At1g61730 – Probable transcription factor At1g61730, Arabidopsis thaliana

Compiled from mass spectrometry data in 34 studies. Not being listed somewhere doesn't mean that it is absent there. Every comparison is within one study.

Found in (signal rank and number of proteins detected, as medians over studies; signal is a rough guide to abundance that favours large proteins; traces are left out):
- whole plant: #1800 of 7500 (2 studies, 910 to 2700)
- seed: #2200 of 7800 (1 study)
- cell suspension culture: #1700 of 4800 (1 study)
- cultured cells: #1500 of 3500 (3 studies, 1200 to 1500)
- mature pollen: #1700 of 3700 (1 study)
- leaf: #1700 of 3800 (2 studies, 1200 to 2200)
- embryo: #1300 of 1900 (1 study)
- seedling: #2500 of 5000 (9 studies, middle half 2100 to 3200)
- root: #3100 of 6600 (5 studies, 1600 to 3800)

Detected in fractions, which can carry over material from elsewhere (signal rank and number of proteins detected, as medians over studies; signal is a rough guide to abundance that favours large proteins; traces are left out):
- leaf nuclei, nuclear extract: #71 of 1600 (1 study)
- inflorescence, nuclei-enriched extract: #310 of 3200 (1 study)
- cultured cells, clathrin-coated vesicles: #800 of 3400 (1 study)

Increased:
- leaves of 28-day-old Arabidopsis thaliana plants; pNHP1 line vs wild type: 3.7× (n=3)
- leaves of 28-day-old Arabidopsis thaliana plants; pNHP2 line vs wild type: 2.9× (n=3)
- Arabidopsis thaliana Col-0 plants; nitrogen starvation vs control with nitrogen: 4.3× (n=4)
- Arabidopsis thaliana plants; nitrogen starvation vs control with nitrogen, in atg5 knockout: 4.2× (n=4)
- Arabidopsis thaliana plants; nitrogen starvation vs control with nitrogen, in atg7 knockout: 53× (n=4)
- Arabidopsis thaliana plants; nitrogen starvation vs control with nitrogen, in atg8 nine-gene mutant: 21× (n=4)

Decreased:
- seeds of Arabidopsis thaliana accession Col-0; imbibed (48 h) vs after-ripened seeds, monosomal fraction: 4.1× (n=3)
- seeds of Arabidopsis thaliana accession Cvi-0; imbibed (48 h) vs after-ripened seeds, monosomal fraction: quantified only in Cvi AR mono (n=3)

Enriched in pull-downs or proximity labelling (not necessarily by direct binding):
- anti-FLAG immunoprecipitates from crosslinked nuclei of Arabidopsis thaliana seedlings; VRN1-FLAG line #37 IP vs IP in wild type without the transgene: 4.2× (n=2)
- streptavidin pull-downs from 10-day-old Arabidopsis thaliana seedlings; PININ-TurboID vs TurboID-YFP control: 5.1× (n=3)
- biotin-labelled streptavidin pull-downs from transgenic Arabidopsis thaliana seedlings expressing nuclear TurboID-YFP; histone H2B-TurboID pull-down vs nuclear TurboID-YFP control: 2.7× (n=3)
- anti-GFP pull-downs from nucleus-enriched extracts of 10-day-old Arabidopsis thaliana seedlings; ACINUS-VENUS-TurboID pull-down vs YFP-TurboID control pull-down: quantified only in ACINUS bait (n=3)